Mannose-1-phosphate guanyltransferase (NCU03548), Neurospora crassa

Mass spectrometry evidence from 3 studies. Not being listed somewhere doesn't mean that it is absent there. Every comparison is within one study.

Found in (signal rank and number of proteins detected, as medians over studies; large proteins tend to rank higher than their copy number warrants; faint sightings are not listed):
- cultured cells [no. 600 of 3200 (2 studies, 470 to 730)]
- mycelium [no. 1000 of 3600 (1 study)]
- conidia [no. 1200 of 3600 (1 study)]